## ERBIN Erbb2 interacting protein in Sus scrofa [A0A4X1UM00]

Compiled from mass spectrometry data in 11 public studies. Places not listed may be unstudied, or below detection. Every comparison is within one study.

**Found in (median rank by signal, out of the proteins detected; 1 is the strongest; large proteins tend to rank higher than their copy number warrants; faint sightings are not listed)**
* anterior pituitary cells; rank 260 of 6400 (1 study)
* blood plasma; rank 620 of 1000 (1 study)
* longissimus dorsi muscle; rank 1500 of 5100 (1 study)
* stomach pylorus; rank 1400 of 3000 (1 study)
* pancreatic ductal organoids; rank 2800 of 8300 (1 study)
* lung; rank 2600 of 6100 (1 study)
* endometrium; rank 2400 of 5100 (1 study)
* liver; rank 2700 of 5600 (1 study)
* lung; rank 2800 of 4600 (1 study)
* pancreas; rank 4500 of 6900 (1 study)

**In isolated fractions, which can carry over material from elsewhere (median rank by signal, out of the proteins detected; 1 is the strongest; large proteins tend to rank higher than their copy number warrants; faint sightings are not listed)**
* gastric parietal cells, stimulation-associated vesicles; rank 640 of 2400 (1 study)

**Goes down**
* 6 months vs 0 months old, large-body Lijiang pigs, in longissimus dorsi muscle of large-body Lijiang pigs: 1.7x (n=3)